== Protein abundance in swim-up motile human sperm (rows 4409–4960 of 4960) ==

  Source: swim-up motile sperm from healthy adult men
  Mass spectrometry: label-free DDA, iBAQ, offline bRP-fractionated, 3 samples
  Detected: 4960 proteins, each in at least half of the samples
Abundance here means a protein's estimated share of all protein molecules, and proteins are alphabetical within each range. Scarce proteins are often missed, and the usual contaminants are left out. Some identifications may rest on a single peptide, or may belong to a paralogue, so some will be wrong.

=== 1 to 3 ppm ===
ABI1 [Q8IZP0]; AGPAT1 [Q99943]; AIM2 [O14862]; ALG3 [Q92685]; ANAPC2 [Q9UJX6]; ANGEL1 [Q9UNK9]; ANKRD44 [Q8N8A2]; ANKRD49 [Q8WVL7]; ARHGEF12 [Q9NZN5]; ARHGEF6 [Q15052].
ATP2C1 [P98194]; BCCIP [Q9P287]; BCL6 [P41182]; BPIFB1 [Q8TDL5]; BRD2 [P25440]; C12orf42 [Q96LP6]; C2CD5 [Q86YS7]; C6orf118 [Q5T5N4]; CC2D1B [Q5T0F9]; CCDC134 [Q9H6E4].
CCDC157 [Q569K6]; CCDC192 [P0DO97]; CCDC88A [Q3V6T2]; CCNYL1 [Q8N7R7]; CDKL3 [Q8IVW4]; CLCN7 [P51798]; CLTCL1 [P53675]; COP1 [Q8NHY2]; CTSV [O60911]; DALRD3 [Q5D0E6].
DDRGK1 [Q96HY6]; DDX20 [Q9UHI6]; DDX60 [Q8IY21]; DENND6B [Q8NEG7]; DESI2 [Q9BSY9]; DEUP1 [Q05D60]; DGKE [P52429]; DUOX1 [Q9NRD9]; DUS1L [Q6P1R4]; EGF [P01133].
EML1 [O00423]; EML3 [Q32P44]; ERAP2 [Q6P179]; EVI5L [Q96CN4]; EXOC6 [Q8TAG9]; EXOSC6 [Q5RKV6]; FAM221A [A4D161]; FBXL20 [Q96IG2]; FGD4 [Q96M96]; GALNT12 [Q8IXK2].
GIMAP4/GIMAP6 [Q9NUV9]; GLYCTK [Q8IVS8]; GPR107 [Q5VW38]; GPT/GPT2 [P24298]; HDHD3 [Q9BSH5]; HOOK2 [Q96ED9]; HSP90AA4P [Q58FG1]; HYAL3 [O43820]; IDUA [P35475]; IFIT1 [P09914].
IGF2R [P11717]; IGFBP7 [Q16270]; IRAK4 [Q9NWZ3]; IVNS1ABP [Q9Y6Y0]; JMJD6 [Q6NYC1]; KCP [Q6ZWJ8]; KLK8 [O60259]; LIFR [P42702]; LIN28A [Q9H9Z2]; LNPEP [Q9UIQ6].
LRRC14 [Q15048]; MAD2L2 [Q9UI95]; MAP3K7 [O43318]; MAPKAP1 [Q9BPZ7]; MCM3 [P25205]; MGAT2 [Q10469]; MIA2 [Q96PC5]; MIDEAS [Q6PJG2]; MIOS [Q9NXC5]; MKKS [Q9NPJ1].
MOCS1 [Q9NZB8]; MYO15A [Q9UKN7]; MYO5B [Q9ULV0]; NBEAL2 [Q6ZNJ1]; NISCH [Q9Y2I1]; NLRP4 [Q96MN2]; NT5C3A [Q9H0P0]; PCSK1N [Q9UHG2]; PDXP [Q96GD0]; PEX10 [O60683].
PHYH [O14832]; PIGG [Q5H8A4]; PIK3R4 [Q99570]; PLSCR3 [Q9NRY6]; PNN [Q9H307]; PON2 [Q15165]; PP2D1 [A8MPX8]; PPP2CB [P62714]; PRELP [P51888]; PRKX/PRKY [P51817].
PTCD3 [Q96EY7]; PXMP2 [Q9NR77]; RNF121 [Q9H920]; RPS6KC1 [Q96S38]; RPTOR [Q8N122]; SEC23A [Q15436]; SHMT2 [P34897]; SHPK [Q9UHJ6]; SLC12A2 [P55011]; SLC1A4 [P43007].
SPATA22 [Q8NHS9]; SYN2 [Q92777]; SYNE1 [Q8NF91]; SYTL1 [Q8IYJ3]; TECPR2 [O15040]; TIMMDC1 [Q9NPL8]; TMC5 [Q6UXY8]; TMC7 [Q7Z402]; TMEM63A [O94886]; TMPRSS11B [Q86T26].
TNKS [O95271]; TPPP3 [Q9BW30]; TRAPPC8 [Q9Y2L5]; TRIM28 [Q13263]; TRMT10C [Q7L0Y3]; TRMT5 [Q32P41]; TSSK3 [Q96PN8]; UBR7 [Q8N806]; UNC13D [Q70J99]; URGCP [Q8TCY9].
USP16 [Q9Y5T5]; VCPIP1 [Q96JH7]; VPS45 [Q9NRW7]; WDTC1 [Q8N5D0]; WWC3 [Q9ULE0]; YIPF3 [Q9GZM5]; ZFAND1 [Q8TCF1]; ZNF451 [Q9Y4E5]; ZNF766 [Q5HY98].

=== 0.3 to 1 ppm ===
ABCA5 [Q8WWZ7]; ABCB10 [Q9NRK6]; ACACB [O00763]; ACTR3B [Q9P1U1]; ADAM5 [Q6NVV9]; ADCY10 [Q96PN6]; AFAP1 [Q8N556]; AGBL5 [Q8NDL9]; AGO1 [Q9UL18]; AGTPBP1 [Q9UPW5]; AHNAK [Q09666]; AKAP10 [O43572]; ALPG/ALPP [P10696]; ANO7 [Q6IWH7]; AP3B2 [Q13367]; AP3M1 [Q9Y2T2].
APIP [Q96GX9]; ARL13B [Q3SXY8]; ATG13 [O75143]; ATP10A [O60312]; ATP13A3 [Q9H7F0]; ATP7A [Q04656]; BAIAP2L1 [Q9UHR4]; BBS10 [Q8TAM1]; BBS12 [Q6ZW61]; BCAN [Q96GW7]; BCAR1 [P56945]; BECN1 [Q14457]; BORCS6 [Q96GS4]; BTBD9 [Q96Q07]; C10orf90 [Q96M02]; C2CD3 [Q4AC94].
CADM4 [Q8NFZ8]; CAND2 [O75155]; CARS2 [Q9HA77]; CBX2 [Q14781]; CC2D1A [Q6P1N0]; CCDC185 [Q8N715]; CCDC80 [Q76M96]; CCDC87 [Q9NVE4]; CCHCR1 [Q8TD31]; CDC14A [Q9UNH5]; CDKN2AIP [Q9NXV6]; CDY1/CDY2A [Q9Y6F8]; CEL [P19835]; CEP112 [Q8N8E3]; CEP170 [Q5SW79]; CEP295 [Q9C0D2].
CEP72 [Q9P209]; CEP78 [Q5JTW2]; CES5A [Q6NT32]; CIZ1 [Q9ULV3]; CNNM3 [Q8NE01]; CNOT3 [O75175]; CNTN4 [Q8IWV2]; CPEB2/CPEB3 [Q7Z5Q1]; CPS1 [P31327]; CROT [Q9UKG9]; DCAF12 [Q5T6F0]; DCAF5 [Q96JK2]; DDA1 [Q9BW61]; DDX53 [Q86TM3]; DEF6 [Q9H4E7]; DENND4C [Q5VZ89].
DHRS2 [Q13268]; DICER1 [Q9UPY3]; DIS3 [Q9Y2L1]; DNMT1 [P26358]; DOCK11 [Q5JSL3]; DPH1 [Q9BZG8]; DPY19L1 [Q2PZI1]; DPYSL4 [O14531]; DYM [Q7RTS9]; DYRK3 [O43781]; EBNA1BP2 [Q99848]; EEF2KMT [Q96G04]; ENTPD3 [O75355]; EPN2 [O95208]; EVL [Q9UI08]; EXOC6B [Q9Y2D4].
EXOSC7 [Q15024]; FAM47B [Q8NA70]; FBXL13 [Q8NEE6]; FBXL18 [Q96ME1]; FBXO11 [Q86XK2]; FBXO25 [Q8TCJ0]; FEM1B [Q9UK73]; FKBPL [Q9UIM3]; FMOD [Q06828]; FXR2 [P51116]; G3BP2 [Q9UN86]; GATC [O43716]; GBA1 [P04062]; GCFC2 [P16383]; GDPD3 [Q7L5L3]; GGNBP2 [Q9H3C7].
GIT2 [Q14161]; GKAP1 [Q5VSY0]; GLE1 [Q53GS7]; GMIP [Q9P107]; GNB1L [Q9BYB4]; GOLGA2 [Q08379]; GOLM1 [Q8NBJ4]; GRK4 [P32298]; GUF1 [Q8N442]; GXYLT1 [Q4G148]; HDGFL2 [Q7Z4V5]; HIP1R [O75146]; HIPK4 [Q8NE63]; HK2 [P52789]; HS2ST1 [Q7LGA3]; HSPG2 [P98160].
HTT [P42858]; HYI [Q5T013]; ICA1L [Q8NDH6]; IFT43 [Q96FT9]; IFT70B [Q8N4P2]; IGF2BP1 [Q9NZI8]; INPP5F [Q9Y2H2]; ITIH5 [Q86UX2]; ITPR1 [Q14643]; ITSN1 [Q15811]; JMY [Q8N9B5]; KATNB1 [Q9BVA0]; KIAA0319L [Q8IZA0]; KIAA1217 [Q5T5P2]; KIF1B [O60333]; KIF3B [O15066].
LAMA1 [P25391]; LARP1B [Q659C4]; LAS1L [Q9Y4W2]; LASP1 [Q14847]; LCA5L [O95447]; LINGO1 [Q96FE5]; LIPA [P38571]; LMF1 [Q96S06]; LMF2 [Q9BU23]; LONP2 [Q86WA8]; LRCH4 [O75427]; LRRC36 [Q1X8D7]; LSR [Q86X29]; LURAP1 [Q96LR2]; LY75/CD302 [O60449]; LYPD6B [Q8NI32].
MACF1 [Q9UPN3]; MAP1A [P78559]; MBD1 [Q9UIS9]; MCM10 [Q7L590]; MCM4 [P33991]; MFN1 [Q8IWA4]; MGAT1 [P26572]; MICU1 [Q9BPX6]; MIPEP [Q99797]; MPDZ [O75970]; MRGBP [Q9NV56]; MROH9 [Q5TGP6]; MRPL37 [Q9BZE1]; MRPL38 [Q96DV4]; MRPL39 [Q9NYK5]; MRPS26 [Q9BYN8].
MRPS31 [Q92665]; MTDH [Q86UE4]; MTHFD1L [Q6UB35]; MTRF1 [O75570]; MUC16 [Q8WXI7]; MUC4 [Q99102]; MUC5B [Q9HC84]; MYCBP2 [O75592]; MYO3B [Q8WXR4]; NAA35 [Q5VZE5]; NAGLU [P54802]; NARS2 [Q96I59]; NBPF9/NBPF10/NBPF19/… [P0DPF3]; NEURL4 [Q96JN8]; NF1 [P21359]; NIPSNAP3B [Q9BS92].
NKIRAS1 [Q9NYS0]; NKTR [P30414]; NME4 [O00746]; NMT2 [O60551]; NPIPB3/NPIPB5/NPIPB4/… [Q92617]; NPRL3 [Q12980]; NSUN2 [Q08J23]; NUMBL [Q9Y6R0]; NUP42 [O15504]; ORC4 [O43929]; OSBPL10 [Q9BXB5]; OSBPL2 [Q9H1P3]; OSBPL8 [Q9BZF1]; OSCP1 [Q8WVF1]; OTOG [Q6ZRI0]; OTUD4 [Q01804].
OTUD7B [Q6GQQ9]; OXNAD1 [Q96HP4]; PABPC4 [Q13310]; PALLD [Q8WX93]; PAPOLA [P51003]; PC [P11498]; PELP1 [Q8IZL8]; PEX5 [P50542]; PEX6 [Q13608]; PGAP6 [Q9HCN3]; PIK3C2A [O00443]; PIK3C3 [Q8NEB9]; PKDREJ [Q9NTG1]; PLD1 [Q13393]; PMS1 [P54277]; POFUT1 [Q9H488].
POLB [P06746]; POLD2 [P49005]; POLL [Q9UGP5]; POLR2G [P62487]; PPP1R9B [Q96SB3]; PPP2R3C [Q969Q6]; PRKCZ [Q05513]; PRPF38A [Q8NAV1]; PRPF40A [O75400]; PTPN20 [Q4JDL3]; PURG [Q9UJV8]; PUS1 [Q9Y606]; RAD21 [O60216]; RALGAPA2 [Q2PPJ7]; RBM12 [Q9NTZ6]; RBM27/RBM26 [Q9P2N5].
RCCD1 [A6NED2]; RDH13 [Q8NBN7]; RFC3 [P40938]; RFX1/RFX3 [P22670]; RGP1 [Q92546]; RGPD3 [A6NKT7]; RIPK2 [O43353]; RMDN2 [Q96LZ7]; RMDN3 [Q96TC7]; RNF148 [Q8N7C7]; RPGRIP1 [Q96KN7]; RPS6KA6 [Q9UK32]; RTF1 [Q92541]; SCIN [Q9Y6U3]; SCN4A [P35499]; SCUBE2 [Q9NQ36].
SCYL1 [Q96KG9]; SDAD1 [Q9NVU7]; SECISBP2 [Q96T21]; SESN1 [Q9Y6P5]; SH3BP2 [P78314]; SH3D21 [A4FU49]; SH3YL1 [Q96HL8]; SHROOM2 [Q13796]; SLC1A5 [Q15758]; SLC25A33 [Q9BSK2]; SLC25A39 [Q9BZJ4]; SLC36A1 [Q7Z2H8]; SLC38A10 [Q9HBR0]; SLC9A1 [P19634]; SLC9A6 [Q92581]; SLC9C1 [Q4G0N8].
SLTM [Q9NWH9]; SMARCA5 [O60264]; SMC4 [Q9NTJ3]; SMYD4 [Q8IYR2]; SPATA2 [Q9UM82]; SPATA31A3 [Q5VYP0]; SPRYD3 [Q8NCJ5]; SRP19 [P09132]; STARD7 [Q9NQZ5]; STRIP1 [Q5VSL9]; STXBP3 [O00186]; TCTN2 [Q96GX1]; TEX14 [Q8IWB6]; TINAGL1 [Q9GZM7]; TMDD1 [P0DPE3]; TMEM102 [Q8N9M5].
TMEM135 [Q86UB9]; TMEM183A/TMEM183BP [Q8IXX5]; TMEM184C [Q9NVA4]; TMEM217 [Q8N7C4]; TMEM245 [Q9H330]; TMEM247 [A6NEH6]; TMEM67 [Q5HYA8]; TMEM95 [Q3KNT9]; TMTC3 [Q6ZXV5]; TNFAIP1 [Q13829]; TOP2B [Q02880]; TPR [P12270]; TRAF1 [Q13077]; TRAF6 [Q9Y4K3]; TRAPPC10 [P48553]; TRIM24 [O15164].
TRIM66 [O15016]; TRIP10 [Q15642]; TRIP4 [Q15650]; TRPM3 [Q9HCF6]; TTC5 [Q8N0Z6]; TTI1 [O43156]; TTLL10 [Q6ZVT0]; TTLL5 [Q6EMB2]; TTPAL [Q9BTX7]; TUBB2B [Q9BVA1]; TUBGCP2 [Q9BSJ2]; TUBGCP3 [Q96CW5]; TUT4 [Q5TAX3]; UBE4B [O95155]; ULBP3 [Q9BZM4]; ULK4 [Q96C45].
UPF2 [Q9HAU5]; UQCC2 [Q9BRT2]; USP32 [Q8NFA0]; UVSSA [Q2YD98]; UXS1 [Q8NBZ7]; VASH1 [Q7L8A9]; VAV2 [P52735]; VIPAS39 [Q9H9C1]; VPS37B [Q9H9H4]; VWA5A [O00534]; VWA8 [A3KMH1]; WDR47 [O94967]; WDR90 [Q96KV7]; WDR91 [A4D1P6]; XRCC4 [Q13426]; YBX3 [P16989].
ZC3H14 [Q6PJT7]; ZFAND4 [Q86XD8]; ZFP91 [Q96JP5]; ZFYVE1 [Q9HBF4]; ZNF433 [Q8N7K0]; ZNF487 [B1APH4]; ZNF565 [Q8N9K5]; ZNF596 [Q8TC21]; ZYG11B [Q9C0D3].

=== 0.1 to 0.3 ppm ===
ADCK1 [Q86TW2]; ALS2 [Q96Q42]; ANKRD13B [Q86YJ7]; ANKRD27 [Q96NW4]; ARHGAP26 [Q9UNA1]; ARHGAP5 [Q13017]; ATG2A [Q2TAZ0]; ATP13A4 [Q4VNC1]; ATP9A/ATP9B [O75110]; CCDC170 [Q8IYT3]; CCDC186 [Q7Z3E2]; CCN3 [P48745]; CEMIP2 [Q9UHN6]; CEP350 [Q5VT06].
CHD4/CHD5 [Q14839]; CXXC1 [Q9P0U4]; DENND4B [O75064]; DIS3L [Q8TF46]; DLG2 [Q15700]; EHHADH [Q08426]; FBXL14 [Q8N1E6]; FBXL2 [Q9UKC9]; FCHSD1 [Q86WN1]; FER1L5 [A0AVI2]; FIG4 [Q92562]; FRMD6 [Q96NE9]; HCFC2 [Q9Y5Z7]; HERC1 [Q15751].
HERC2 [O95714]; IL6ST [P40189]; KDM1A [O60341]; MAGI1 [Q96QZ7]; MAN2B2 [Q9Y2E5]; MCM2 [P49736]; MDC1 [Q14676]; MKLN1 [Q9UL63]; MS4A14 [Q96JA4]; NCAPH2 [Q6IBW4]; PAPSS1/PAPSS2 [O43252]; PLCB1 [Q9NQ66]; PLCG1 [P19174]; PLEKHM2 [Q8IWE5].
POLR2A [P24928]; POT1 [Q9NUX5]; REXO1 [Q8N1G1]; SBF1 [O95248]; SDK1 [Q7Z5N4]; SI [P14410]; SLC12A4 [Q9UP95]; SMG1 [Q96Q15]; SOS2 [Q07890]; SRRM1 [Q8IYB3]; SYNRG [Q9UMZ2]; TACC2 [O95359]; TBC1D32 [Q96NH3]; TEPSIN [Q96N21].
THAP9 [Q9H5L6]; TLE3 [Q04726]; TLN2 [Q9Y4G6]; TRIM32 [Q13049]; TRIM46 [Q7Z4K8]; TTN [Q8WZ42]; UNC80 [Q8N2C7]; USP34 [Q70CQ2]; USP8 [P40818]; USP9Y [O00507]; UTRN [P46939]; VPS13D [Q5THJ4]; WDR81 [Q562E7].

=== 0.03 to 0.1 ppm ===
ACIN1 [Q9UKV3]; ADGRL3 [Q9HAR2]; ANK2 [Q01484]; BLTP2 [Q14667]; CEP192 [Q8TEP8]; CLASP1 [Q7Z460]; DST [Q03001]; LOXHD1 [Q8IVV2]; NCAPD2 [Q15021]; NEB [P20929]; OBSCN [Q5VST9]; PCNT [O95613]; STARD9 [Q9P2P6]; TBL3 [Q12788]; TTC28 [Q96AY4].